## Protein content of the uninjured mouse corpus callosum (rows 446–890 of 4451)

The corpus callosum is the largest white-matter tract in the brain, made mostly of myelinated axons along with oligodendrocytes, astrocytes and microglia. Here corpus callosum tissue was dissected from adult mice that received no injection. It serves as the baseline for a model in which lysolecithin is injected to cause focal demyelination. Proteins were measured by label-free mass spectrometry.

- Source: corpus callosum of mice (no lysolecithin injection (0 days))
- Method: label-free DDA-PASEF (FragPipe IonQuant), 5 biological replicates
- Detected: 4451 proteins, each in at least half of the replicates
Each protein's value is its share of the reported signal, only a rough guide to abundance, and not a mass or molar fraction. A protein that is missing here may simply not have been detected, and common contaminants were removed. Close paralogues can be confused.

446. Ogdh 2-oxoglutarate dehydrogenase complex component E1	0.043%
447. Slc3a2 Amino acid transporter heavy chain SLC3A2	0.043%
448. Scrn1 Secernin-1	0.043%
449. Ran GTP-binding nuclear protein Ran	0.043%
450. Rps12 Small ribosomal subunit protein eS12	0.043%
451. Bod1l Biorientation of chromosomes in cell division protein 1-like 1	0.042%
452. Ppp1r14a Protein phosphatase 1 regulatory subunit 14A	0.042%
453. Tpt1 Translationally-controlled tumor protein	0.042%
454. Alb Albumin	0.042%
455. Ndufa13 NADH dehydrogenase [ubiquinone] 1 alpha subcomplex subunit 13	0.042%
456. Bpnt1 3'(2'),5'-bisphosphate nucleotidase 1	0.042%
457. Eloc Elongin-C	0.042%
458. Tst Thiosulfate sulfurtransferase	0.042%
459. Glo1 Lactoylglutathione lyase	0.042%
460. Sh3bgrl3 SH3 domain-binding glutamic acid-rich-like protein 3	0.041%
461. Psmb4 Proteasome subunit beta type-4	0.041%
462. Ivd Isovaleryl-CoA dehydrogenase, mitochondrial	0.041%
463. Lgi1 Leucine-rich glioma-inactivated protein 1	0.041%
464. Ppif Peptidyl-prolyl cis-trans isomerase F, mitochondrial	0.041%
465. Pdxp Chronophin	0.041%
466. Cap2 Adenylyl cyclase-associated protein 2	0.041%
467. Slc6a1 Sodium- and chloride-dependent GABA transporter 1	0.041%
468. Prdx3 Thioredoxin-dependent peroxide reductase, mitochondrial	0.041%
469. Clpx ATP-dependent clpX-like chaperone, mitochondrial	0.041%
470. Ap1b1 AP-1 complex subunit beta-1	0.041%
471. Dnm3 Dynamin-3	0.04%
472. Hsd17b10 3-hydroxyacyl-CoA dehydrogenase type-2	0.04%
473. Nudt3 Diphosphoinositol polyphosphate phosphohydrolase 1	0.04%
474. Pdia3 Protein disulfide-isomerase A3	0.04%
475. Mapre2 Microtubule-associated protein RP/EB family member 2	0.04%
476. Lancl2 LanC-like protein 2	0.04%
477. Srr Serine racemase	0.04%
478. Tm9sf2 Transmembrane 9 superfamily member 2	0.04%
479. Hsph1 Heat shock protein 105 kDa	0.04%
480. Idh1 Isocitrate dehydrogenase [NADP] cytoplasmic	0.04%
481. Mapre1 Microtubule-associated protein RP/EB family member 1	0.04%
482. Eef1b Elongation factor 1-beta	0.04%
483. Cct2 T-complex protein 1 subunit beta	0.04%
484. Ppp2ca Serine/threonine-protein phosphatase 2A catalytic subunit alpha isoform	0.04%
485. Cct8 T-complex protein 1 subunit theta	0.039%
486. Arpc1a Actin-related protein 2/3 complex subunit 1A	0.039%
487. Rab6b Ras-related protein Rab-6B	0.039%
488. Glod4 Glyoxalase domain-containing protein 4	0.039%
489. C1qbp Complement component 1 Q subcomponent-binding protein, mitochondrial	0.039%
490. Arpc3 Actin-related protein 2/3 complex subunit 3	0.039%
491. Pygm Glycogen phosphorylase, muscle form	0.039%
492. Ndufa9 NADH dehydrogenase [ubiquinone] 1 alpha subcomplex subunit 9, mitochondrial	0.039%
493. Hspa9 Stress-70 protein, mitochondrial	0.039%
494. Map7d2 MAP7 domain-containing protein 2	0.039%
495. Cyfip2 Cytoplasmic FMR1-interacting protein 2	0.039%
496. Lgals1 Galectin-1	0.039%
497. Septin4 Septin-4	0.039%
498. Rab5b Ras-related protein Rab-5B	0.038%
499. Lasp1 LIM and SH3 domain protein 1	0.038%
500. Actr2 Actin-related protein 2	0.038%
501. Slc2a3 Solute carrier family 2, facilitated glucose transporter member 3	0.038%
502. Capzb F-actin-capping protein subunit beta	0.038%
503. Coro1b Coronin-1B	0.038%
504. Enpp6 Glycerophosphocholine cholinephosphodiesterase ENPP6	0.038%
505. Septin3 Neuronal-specific septin-3	0.038%
506. Smg1 Serine/threonine-protein kinase SMG1	0.038%, seen in 4 of 5
507. Map1lc3b Microtubule-associated protein 1 light chain 3 beta	0.038%
508. Arpc2 Actin-related protein 2/3 complex subunit 2	0.038%
509. Sfxn5 Sideroflexin-5	0.037%
510. Scp2 Sterol carrier protein 2	0.037%
511. Eef1g Elongation factor 1-gamma	0.037%
512. Stum Protein stum homolog	0.037%
513. Skp1 S-phase kinase-associated protein 1	0.037%
514. Rock2 Rho-associated protein kinase 2	0.037%
515. Bdh1 D-beta-hydroxybutyrate dehydrogenase, mitochondrial	0.037%
516. Col1a1 Collagen alpha-1(I) chain	0.037%
517. Hsp90b1 Endoplasmin	0.037%
518. Slc8a2 Sodium/calcium exchanger 2	0.037%
519. Ube2l3 Ubiquitin-conjugating enzyme E2 L3	0.037%
520. Arl8b ADP-ribosylation factor-like protein 8B	0.037%
521. Tufm Elongation factor Tu, mitochondrial	0.037%
522. Ndufab1 Acyl carrier protein, mitochondrial	0.036%
523. Aldh5a1 Succinate-semialdehyde dehydrogenase, mitochondrial	0.036%
524. Nptx1 Neuronal pentraxin-1	0.036%
525. Ndufv3 NADH dehydrogenase [ubiquinone] flavoprotein 3, mitochondrial	0.036%
526. Atp6v1g1 V-type proton ATPase subunit G 1	0.036%
527. Add2 Beta-adducin	0.036%
528. Ndufb8 NADH dehydrogenase [ubiquinone] 1 beta subcomplex subunit 8, mitochondrial	0.036%
529. Sypl1 Synaptophysin-like protein 1	0.036%
530. Akr1b1 Aldo-keto reductase family 1 member B1	0.036%
531. Cdc37 Hsp90 co-chaperone Cdc37	0.036%
532. Ptges3 Prostaglandin E synthase 3	0.036%
533. Uqcrq Cytochrome b-c1 complex subunit 8	0.036%
534. Rab4a Ras-related protein Rab-4A	0.035%
535. Rasal1 RasGAP-activating-like protein 1	0.035%
536. Stt3b Dolichyl-diphosphooligosaccharide--protein glycosyltransferase subunit STT3B	0.035%
537. Pin1 Peptidyl-prolyl cis-trans isomerase NIMA-interacting 1	0.035%
538. Aspa Aspartoacylase	0.035%
539. Ndufs4 NADH dehydrogenase [ubiquinone] iron-sulfur protein 4, mitochondrial	0.035%
540. Nrcam Neuronal cell adhesion molecule	0.035%
541. Mtco1 Cytochrome c oxidase subunit 1	0.035%
542. Cltb Clathrin light chain B	0.035%
543. Nsfl1c NSFL1 cofactor p47	0.035%
544. Esd S-formylglutathione hydrolase	0.035%
545. Spr Sepiapterin reductase	0.035%
546. Echs1 Enoyl-CoA hydratase, mitochondrial	0.035%
547. Prkca Protein kinase C alpha type	0.035%
548. Sv2b Synaptic vesicle glycoprotein 2B	0.035%
549. Ndufb11 NADH dehydrogenase [ubiquinone] 1 beta subcomplex subunit 11, mitochondrial	0.035%
550. Aak1 AP2-associated protein kinase 1	0.034%
551. Dpp6 A-type potassium channel modulatory protein DPP6	0.034%
552. Ptpa Serine/threonine-protein phosphatase 2A activator	0.034%
553. Septin2 Septin-2	0.034%
554. Ppp1r1b Protein phosphatase 1 regulatory subunit 1B	0.034%
555. Cct6a T-complex protein 1 subunit zeta	0.034%
556. Fabp3 Fatty acid-binding protein, heart	0.034%
557. Cmpk1 UMP-CMP kinase	0.034%
558. Spag9 C-Jun-amino-terminal kinase-interacting protein 4	0.034%
559. Ctsb Cathepsin B	0.034%
560. Ppp5c Serine/threonine-protein phosphatase 5	0.034%
561. Ndufb3 NADH dehydrogenase [ubiquinone] 1 beta subcomplex subunit 3	0.034%
562. Cfl2 Cofilin-2	0.034%
563. Drg2 Developmentally-regulated GTP-binding protein 2	0.034%
564. Ubqln2 Ubiquilin-2	0.034%
565. Hacd3 Very-long-chain (3R)-3-hydroxyacyl-CoA dehydratase 3	0.034%
566. Hdhd2 Haloacid dehalogenase-like hydrolase domain-containing protein 2	0.034%
567. Rpsa Small ribosomal subunit protein uS2	0.033%
568. Sfpq Splicing factor, proline- and glutamine-rich	0.033%
569. Fam177a1 Protein FAM177A1	0.033%
570. Gnaq Guanine nucleotide-binding protein G(q) subunit alpha	0.033%
571. Cct3 T-complex protein 1 subunit gamma	0.033%
572. Ubqln1 Ubiquilin-1	0.033%
573. Aldh7a1 Alpha-aminoadipic semialdehyde dehydrogenase	0.033%
574. Tomm70 Mitochondrial import receptor subunit TOM70	0.033%
575. Cars1 Cysteine--tRNA ligase, cytoplasmic	0.033%
576. Phyhipl Phytanoyl-CoA hydroxylase-interacting protein-like	0.033%
577. Prkar2b cAMP-dependent protein kinase type II-beta regulatory subunit	0.033%
578. Adcy9 Adenylate cyclase type 9	0.033%
579. Acsl3 Fatty acid CoA ligase Acsl3	0.033%
580. Dync1i2 Cytoplasmic dynein 1 intermediate chain 2	0.033%
581. Ube2v1 Ubiquitin-conjugating enzyme E2 variant 1	0.033%
582. Ak5 Adenylate kinase isoenzyme 5	0.033%
583. Adam22 Disintegrin and metalloproteinase domain-containing protein 22	0.032%
584. Lap3 Cytosol aminopeptidase	0.032%
585. Ppp2r2a Serine/threonine-protein phosphatase 2A 55 kDa regulatory subunit B alpha isoform	0.032%
586. Etfb Electron transfer flavoprotein subunit beta	0.032%
587. Rbx1 E3 ubiquitin-protein ligase RBX1	0.032%
588. Gnb5 Guanine nucleotide-binding protein subunit beta-5	0.032%
589. Arpc4 Actin-related protein 2/3 complex subunit 4	0.032%
590. Ykt6 Synaptobrevin homolog YKT6	0.032%
591. Cct7 T-complex protein 1 subunit eta	0.032%
592. Cox7a2 Cytochrome c oxidase subunit 7A2, mitochondrial	0.032%
593. Psmb5 Proteasome subunit beta type-5	0.032%
594. Camk2b Calcium/calmodulin-dependent protein kinase type II subunit beta	0.032%
595. Ly6h Lymphocyte antigen 6H	0.032%
596. Exog Nuclease EXOG, mitochondrial	0.032%
597. Msn Moesin	0.032%
598. Omg Oligodendrocyte-myelin glycoprotein	0.031%
599. Sars2 Serine--tRNA ligase, mitochondrial	0.031%
600. Ddost Dolichyl-diphosphooligosaccharide--protein glycosyltransferase 48 kDa subunit	0.031%
601. Rab5c Ras-related protein Rab-5C	0.031%
602. Serpinb1a Leukocyte elastase inhibitor A	0.031%
603. Ndufb5 NADH dehydrogenase [ubiquinone] 1 beta subcomplex subunit 5, mitochondrial	0.031%
604. Psmc2 26S proteasome regulatory subunit 7	0.031%
605. Gnai2 Guanine nucleotide-binding protein G(i) subunit alpha-2	0.031%
606. Nckap1 Nck-associated protein 1	0.031%
607. Napa Alpha-soluble NSF attachment protein	0.031%
608. Pura Transcriptional activator protein Pur-alpha	0.031%
609. Aldh2 Aldehyde dehydrogenase, mitochondrial	0.03%
610. Caskin1 Caskin-1	0.03%
611. Osbpl1a Oxysterol-binding protein-related protein 1	0.03%
612. Hprt1 Hypoxanthine-guanine phosphoribosyltransferase	0.03%
613. Necap1 Adaptin ear-binding coat-associated protein 1	0.03%
614. Cdk5 Cyclin-dependent kinase 5	0.03%
615. Arfgef2 Brefeldin A-inhibited guanine nucleotide-exchange protein 2	0.03%
616. Hadha Trifunctional enzyme subunit alpha, mitochondrial	0.03%
617. Eif4a1 Eukaryotic initiation factor 4A-I	0.03%
618. Ndufs7 NADH dehydrogenase [ubiquinone] iron-sulfur protein 7, mitochondrial	0.03%
619. Hnrnpl Heterogeneous nuclear ribonucleoprotein L	0.03%
620. Ndufa10 NADH dehydrogenase [ubiquinone] 1 alpha subcomplex subunit 10, mitochondrial	0.03%
621. Nutf2 Nuclear transport factor 2	0.03%
622. Rack1 Small ribosomal subunit protein RACK1	0.03%
623. Hagh Hydroxyacylglutathione hydrolase, mitochondrial	0.03%
624. Mgll Monoglyceride lipase	0.03%
625. Sec22b Vesicle-trafficking protein SEC22b	0.03%
626. Psap Prosaposin	0.03%
627. Cops8 COP9 signalosome complex subunit 8	0.03%
628. Mapk10 Mitogen-activated protein kinase 10	0.03%
629. Pgm2l1 Glucose 1,6-bisphosphate synthase	0.03%
630. Cct4 T-complex protein 1 subunit delta	0.029%
631. Pde1a Dual specificity calcium/calmodulin-dependent 3',5'-cyclic nucleotide phosphodiesterase 1A	0.029%
632. Sars1 Serine--tRNA ligase, cytoplasmic	0.029%
633. Map4 Microtubule-associated protein 4	0.029%
634. Etfa Electron transfer flavoprotein subunit alpha, mitochondrial	0.029%
635. Actr1b Beta-centractin	0.029%
636. Nap1l1 Nucleosome assembly protein 1-like 1	0.029%
637. Akr1a1 Aldo-keto reductase family 1 member A1	0.029%
638. Dnaja2 DnaJ homolog subfamily A member 2	0.029%
639. Cadps Calcium-dependent secretion activator 1	0.029%
640. Ndufb6 NADH dehydrogenase [ubiquinone] 1 beta subcomplex subunit 6	0.029%
641. Yars1 Tyrosine--tRNA ligase, cytoplasmic	0.029%
642. Dync1li2 Cytoplasmic dynein 1 light intermediate chain 2	0.029%
643. Aars1 Alanine--tRNA ligase, cytoplasmic	0.029%
644. Ndufa2 NADH dehydrogenase [ubiquinone] 1 alpha subcomplex subunit 2	0.029%
645. Itpa Inosine triphosphate pyrophosphatase	0.029%
646. S100b Protein S100-B	0.029%
647. Nefh Neurofilament heavy polypeptide	0.029%
648. Ndufb7 NADH dehydrogenase [ubiquinone] 1 beta subcomplex subunit 7	0.029%
649. Dst Dystonin	0.029%
650. Dctn1 Dynactin subunit 1	0.028%
651. Atp6v1f V-type proton ATPase subunit F	0.028%
652. Calb1 Calbindin	0.028%
653. Lin7a Protein lin-7 homolog A	0.028%
654. Nsun2 RNA cytosine C(5)-methyltransferase NSUN2	0.028%
655. Sbf1 Myotubularin-related protein 5	0.028%
656. Pdhx Pyruvate dehydrogenase protein X component, mitochondrial	0.028%
657. Rpl23 Large ribosomal subunit protein uL14	0.028%
658. Ndrg3 Protein NDRG3	0.028%
659. Aco1 Cytoplasmic aconitate hydratase	0.028%
660. Cox15 Heme A synthase COX15	0.028%
661. Rap2a Ras-related protein Rap-2a	0.028%
662. Rras2 Ras-related protein R-Ras2	0.028%
663. Asrgl1 Isoaspartyl peptidase/L-asparaginase	0.028%
664. Arfgap1 ADP-ribosylation factor GTPase-activating protein 1	0.028%
665. Letm1 Mitochondrial proton/calcium exchanger protein	0.028%
666. Cndp2 Cytosolic non-specific dipeptidase	0.028%
667. Slc12a5 Solute carrier family 12 member 5	0.028%
668. Phyhip Phytanoyl-CoA hydroxylase-interacting protein	0.028%
669. Tom1l2 TOM1-like protein 2	0.028%
670. Tpp2 Tripeptidyl-peptidase 2	0.028%
671. Diras2 GTP-binding protein Di-Ras2	0.027%
672. Clta Clathrin light chain A	0.027%
673. Atp6v0c V-type proton ATPase 16 kDa proteolipid subunit c	0.027%
674. Kcna1 Potassium voltage-gated channel subfamily A member 1	0.027%
675. Acly ATP-citrate synthase	0.027%
676. Nars1 Asparagine--tRNA ligase, cytoplasmic	0.027%
677. Gabarapl2 Gamma-aminobutyric acid receptor-associated protein-like 2	0.027%
678. Rala Ras-related protein Ral-A	0.027%
679. Cttnbp2 Cortactin-binding protein 2	0.027%
680. Cask Peripheral plasma membrane protein CASK	0.027%
681. Nipsnap2 Protein NipSnap homolog 2	0.027%
682. Kpnb1 Importin subunit beta-1	0.027%
683. Acadl Long-chain specific acyl-CoA dehydrogenase, mitochondrial	0.027%
684. Cbr1 Carbonyl reductase [NADPH] 1	0.027%
685. Anxa5 Annexin A5	0.027%
686. Jam3 Junctional adhesion molecule C	0.027%
687. Syne1 Nesprin-1	0.027%
688. Eif4h Eukaryotic translation initiation factor 4H	0.027%
689. Padi2 Protein-arginine deiminase type-2	0.027%
690. Idh2 Isocitrate dehydrogenase [NADP], mitochondrial	0.027%
691. Rida 2-iminobutanoate/2-iminopropanoate deaminase	0.027%
692. Mpc2 Mitochondrial pyruvate carrier 2	0.027%
693. Apoe Apolipoprotein E	0.027%
694. Add3 Gamma-adducin	0.026%
695. Phb1 Prohibitin 1	0.026%
696. Dync1i1 Cytoplasmic dynein 1 intermediate chain 1	0.026%
697. Kcna2 Potassium voltage-gated channel subfamily A member 2	0.026%
698. Ahsa1 Activator of 90 kDa heat shock protein ATPase homolog 1	0.026%
699. Ggt7 Glutathione hydrolase 7	0.026%
700. Amdhd2 N-acetylglucosamine-6-phosphate deacetylase	0.026%
701. Adam23 Disintegrin and metalloproteinase domain-containing protein 23	0.026%
702. Kif21a Kinesin-like protein KIF21A	0.026%
703. Mtatp8 ATP synthase F(0) complex subunit 8	0.026%
704. Serbp1 SERPINE1 mRNA-binding protein 1	0.026%
705. Luc7l3 Luc7-like protein 3	0.026%
706. Rufy3 Protein RUFY3	0.026%
707. Blmh Bleomycin hydrolase	0.026%
708. Nap1l4 Nucleosome assembly protein 1-like 4	0.026%
709. Grhpr Glyoxylate reductase/hydroxypyruvate reductase	0.026%
710. App Amyloid-beta precursor protein	0.026%
711. Cotl1 Coactosin-like protein	0.026%
712. Sdhb Succinate dehydrogenase [ubiquinone] iron-sulfur subunit, mitochondrial	0.026%
713. M6pr Cation-dependent mannose-6-phosphate receptor	0.026%
714. Rph3a Rabphilin-3A	0.026%
715. Dynlrb1 Dynein light chain roadblock-type 1	0.026%
716. Ppp3cb Serine/threonine-protein phosphatase 2B catalytic subunit beta isoform	0.026%
717. Mtatp6 ATP synthase F(0) complex subunit a	0.026%
718. Paics Bifunctional phosphoribosylaminoimidazole carboxylase/phosphoribosylaminoimidazole succinocarboxamide synthetase	0.026%
719. Sh3glb2 Endophilin-B2	0.026%
720. Pex5l PEX5-related protein	0.026%
721. Kif5c Kinesin heavy chain isoform 5C	0.026%
722. Atp8a1 Phospholipid-transporting ATPase IA	0.026%
723. Cyb5b Cytochrome b5 type B	0.026%
724. Pla2g7 Platelet-activating factor acetylhydrolase	0.025%
725. Ndufa11 NADH dehydrogenase [ubiquinone] 1 alpha subcomplex subunit 11	0.025%
726. Vat1 Synaptic vesicle membrane protein VAT-1 homolog	0.025%
727. S100a1 Protein S100-A1	0.025%
728. Cadm1 Cell adhesion molecule 1	0.025%
729. Col1a2 Collagen alpha-2(I) chain	0.025%, seen in 3 of 5
730. Pcsk1n ProSAAS	0.025%
731. Dbnl Drebrin-like protein	0.025%
732. Plcb1 1-phosphatidylinositol 4,5-bisphosphate phosphodiesterase beta-1	0.025%
733. Slc6a11 Sodium- and chloride-dependent GABA transporter 3	0.025%
734. Atp5mj ATP synthase F(0) complex subunit j, mitochondrial	0.025%
735. Opa1 Dynamin-like GTPase OPA1, mitochondrial	0.025%
736. Abi1 Abl interactor 1	0.025%
737. Map2k4 Dual specificity mitogen-activated protein kinase kinase 4	0.025%
738. Endod1 Endonuclease domain-containing 1 protein	0.025%
739. Lgalsl Galectin-related protein	0.025%
740. Dlg1 Disks large homolog 1	0.025%
741. Sumo2 Small ubiquitin-related modifier 2	0.025%
742. Slc4a4 Electrogenic sodium bicarbonate cotransporter 1	0.025%
743. Wasf1 Actin-binding protein WASF1	0.025%
744. Dnajc6 Auxilin	0.025%
745. Prps1 Ribose-phosphate pyrophosphokinase 1	0.025%
746. Cops4 COP9 signalosome complex subunit 4	0.025%
747. Vps35 Vacuolar protein sorting-associated protein 35	0.025%
748. Rab1b Ras-related protein Rab-1B	0.025%
749. Gcsh Glycine cleavage system H protein, mitochondrial	0.025%
750. Sar1b Small COPII coat GTPase SAR1B	0.025%
751. Rap2b Ras-related protein Rap-2b	0.025%
752. Ndufs3 NADH dehydrogenase [ubiquinone] iron-sulfur protein 3, mitochondrial	0.025%
753. Acot13 Acyl-coenzyme A thioesterase 13	0.025%
754. Ola1 Obg-like ATPase 1	0.025%
755. Acot9 Acyl-coenzyme A thioesterase 9, mitochondrial	0.024%
756. Gng3 Guanine nucleotide-binding protein G(I)/G(S)/G(O) subunit gamma-3	0.024%
757. Arf5 ADP-ribosylation factor 5	0.024%
758. Gpr37 Prosaposin receptor GPR37	0.024%
759. Ube2d3 Ubiquitin-conjugating enzyme E2 D3	0.024%
760. Fis1 Mitochondrial fission 1 protein	0.024%
761. Etfdh Electron transfer flavoprotein-ubiquinone oxidoreductase, mitochondrial	0.024%
762. Mtch2 Mitochondrial carrier homolog 2	0.024%
763. Ppm1e Protein phosphatase 1E	0.024%
764. Pip4k2a Phosphatidylinositol 5-phosphate 4-kinase type-2 alpha	0.024%
765. Acat2 Acetyl-CoA acetyltransferase, cytosolic	0.024%
766. Ntm Neurotrimin	0.024%
767. Ca14 Carbonic anhydrase 14	0.024%
768. Uba6 Ubiquitin-like modifier-activating enzyme 6	0.024%
769. Micos13 MICOS complex subunit MIC13	0.024%
770. Arhgap1 Rho GTPase-activating protein 1	0.024%
771. Vps29 Vacuolar protein sorting-associated protein 29	0.024%
772. Rps5 Small ribosomal subunit protein uS7	0.024%
773. Clip1 CAP-Gly domain-containing linker protein 1	0.024%
774. Psma7 Proteasome subunit alpha type-7	0.024%
775. St13 Hsc70-interacting protein	0.024%
776. Washc5 WASH complex subunit 5	0.024%
777. Ppp1r7 Protein phosphatase 1 regulatory subunit 7	0.024%
778. Itch E3 ubiquitin-protein ligase Itchy	0.024%
779. Naxe NAD(P)H-hydrate epimerase	0.024%
780. Otud7a OTU domain-containing protein 7A	0.024%
781. Dlg2 Disks large homolog 2	0.024%
782. Vta1 Vacuolar protein sorting-associated protein VTA1 homolog	0.024%
783. Psma5 Proteasome subunit alpha type-5	0.024%
784. Ugp2 UTP--glucose-1-phosphate uridylyltransferase	0.023%
785. Psmb2 Proteasome subunit beta type-2	0.023%
786. Scn2b Sodium channel regulatory subunit beta-2	0.023%
787. Ctbp1 C-terminal-binding protein 1	0.023%
788. Psmc1 26S proteasome regulatory subunit 4	0.023%
789. Aldh9a1 4-trimethylaminobutyraldehyde dehydrogenase	0.023%
790. Pip4k2b Phosphatidylinositol 5-phosphate 4-kinase type-2 beta	0.023%
791. Shroom2 Protein Shroom2	0.023%
792. Phpt1 14 kDa phosphohistidine phosphatase	0.023%
793. Bsg Basigin	0.023%
794. Ppfia3 Liprin-alpha-3	0.023%
795. Sh3glb1 Endophilin-B1	0.023%
796. Trim2 Tripartite motif-containing protein 2	0.023%
797. Epb41l1 Band 4.1-like protein 1	0.023%
798. Crnkl1 Crooked neck-like protein 1	0.023%, seen in 4 of 5
799. Impa1 Inositol monophosphatase 1	0.023%
800. Srsf2 Serine/arginine-rich splicing factor 2	0.023%
801. P4hb Protein disulfide-isomerase	0.023%
802. Arl8a ADP-ribosylation factor-like protein 8A	0.023%
803. Ahcy Adenosylhomocysteinase	0.023%
804. Sri Sorcin	0.023%
805. Aspscr1 Tether containing UBX domain for GLUT4	0.023%
806. Washc2 WASH complex subunit 2	0.023%
807. Actn4 Alpha-actinin-4	0.023%
808. Adk Adenosine kinase	0.023%
809. Dync1li1 Cytoplasmic dynein 1 light intermediate chain 1	0.023%
810. Ppme1 Protein phosphatase methylesterase 1	0.023%
811. Myl6 Myosin light polypeptide 6	0.023%
812. Rab3c Ras-related protein Rab-3C	0.023%
813. Cd200 OX-2 membrane glycoprotein	0.023%
814. Arhgef7 Rho guanine nucleotide exchange factor 7	0.023%
815. Ipo7 Importin-7	0.023%
816. Sdhc Succinate dehydrogenase cytochrome b560 subunit, mitochondrial	0.022%
817. Pgp Glycerol-3-phosphate phosphatase	0.022%
818. Dpp3 Dipeptidyl peptidase 3	0.022%
819. Vapb Vesicle-associated membrane protein-associated protein B	0.022%
820. Ndufc2 NADH dehydrogenase [ubiquinone] 1 subunit C2	0.022%
821. Hadhb Trifunctional enzyme subunit beta, mitochondrial	0.022%
822. Ndufs5 NADH dehydrogenase [ubiquinone] iron-sulfur protein 5	0.022%
823. Arpp19 cAMP-regulated phosphoprotein 19	0.022%
824. Mark1 Serine/threonine-protein kinase MARK1	0.022%
825. Hnrnpm Heterogeneous nuclear ribonucleoprotein M	0.022%
826. L1cam Neural cell adhesion molecule L1	0.022%
827. Cst3 Cystatin-C	0.022%
828. Trnt1 CCA tRNA nucleotidyltransferase 1, mitochondrial	0.022%
829. Tf Serotransferrin	0.022%
830. Strap Serine-threonine kinase receptor-associated protein	0.022%
831. Eif4b Eukaryotic translation initiation factor 4B	0.022%
832. Fgf12 Fibroblast growth factor 12	0.022%
833. Myh10 Myosin-10	0.022%
834. Gjc3 Gap junction gamma-3 protein	0.022%
835. Sacm1l Phosphatidylinositol-3-phosphatase SAC1	0.022%
836. Pip5k1c Phosphatidylinositol 4-phosphate 5-kinase type-1 gamma	0.022%
837. Ehd3 EH domain-containing protein 3	0.022%
838. Myef2 Myelin expression factor 2	0.021%
839. Cyria CYFIP-related Rac1 interactor A	0.021%
840. Cmtm5 CKLF-like MARVEL transmembrane domain-containing protein 5	0.021%
841. Ddah2 Putative hydrolase DDAH2	0.021%
842. Gdap1l1 Ganglioside-induced differentiation-associated protein 1-like 1	0.021%
843. Kif1a Kinesin-like protein KIF1A	0.021%
844. Anp32a Acidic leucine-rich nuclear phosphoprotein 32 family member A	0.021%
845. Gas7 Growth arrest-specific protein 7	0.021%
846. Lxn Latexin	0.021%
847. Mal2 Protein MAL2	0.021%
848. Ptprd Receptor-type tyrosine-protein phosphatase delta	0.021%
849. Nedd8 Ubiquitin-like protein NEDD8	0.021%
850. Ptms Parathymosin	0.021%
851. Psma1 Proteasome subunit alpha type-1	0.021%
852. Cttn Src substrate cortactin	0.021%
853. Ddx5 Probable ATP-dependent RNA helicase DDX5	0.021%
854. Rheb GTP-binding protein Rheb	0.021%
855. Rap1b Ras-related protein Rap-1b	0.021%
856. Cdipt CDP-diacylglycerol--inositol 3-phosphatidyltransferase	0.021%
857. Arrb1 Beta-arrestin-1	0.021%
858. Psmb3 Proteasome subunit beta type-3	0.021%
859. Hnrnpd Heterogeneous nuclear ribonucleoprotein D0	0.021%
860. Dclk1 Serine/threonine-protein kinase DCLK1	0.021%
861. Hnrnpa3 Heterogeneous nuclear ribonucleoprotein A3	0.021%
862. Gnas Guanine nucleotide-binding protein G(s) subunit alpha isoforms short	0.021%
863. Dmxl2 DmX-like protein 2	0.021%
864. Acyp1 Acylphosphatase-1	0.021%
865. Faim2 Protein lifeguard 2	0.021%
866. Atp2b4 Plasma membrane calcium-transporting ATPase 4	0.021%
867. Ppm1a Protein phosphatase 1A	0.021%
868. Tnik Traf2 and NCK-interacting protein kinase	0.021%
869. Rims1 Regulating synaptic membrane exocytosis protein 1	0.021%
870. Wars1 Tryptophan--tRNA ligase, cytoplasmic	0.021%
871. Ppp1cb Serine/threonine-protein phosphatase PP1-beta catalytic subunit	0.021%
872. Fus RNA-binding protein FUS	0.021%
873. Gdap1 Ganglioside-induced differentiation-associated protein 1	0.021%
874. Arl6ip5 PRA1 family protein 3	0.021%
875. Daam2 Disheveled-associated activator of morphogenesis 2	0.02%
876. Oat Ornithine aminotransferase, mitochondrial	0.02%
877. Psma6 Proteasome subunit alpha type-6	0.02%
878. Slc16a1 Monocarboxylate transporter 1	0.02%
879. Fhl1 Four and a half LIM domains protein 1	0.02%
880. Tomm6 Mitochondrial import receptor subunit TOM6 homolog	0.02%, seen in 4 of 5
881. Grm3 Metabotropic glutamate receptor 3	0.02%
882. Dctn4 Dynactin subunit 4	0.02%
883. Clasp2 CLIP-associating protein 2	0.02%
884. Setd7 Histone-lysine N-methyltransferase SETD7	0.02%
885. Ctnna2 Catenin alpha-2	0.02%
886. Pgm1 Phosphoglucomutase-1	0.02%
887. Ap3b2 AP-3 complex subunit beta-2	0.02%
888. Hibadh 3-hydroxyisobutyrate dehydrogenase, mitochondrial	0.02%
889. Ndufa7 NADH dehydrogenase [ubiquinone] 1 alpha subcomplex subunit 7	0.02%
890. Abi2 Abl interactor 2	0.02%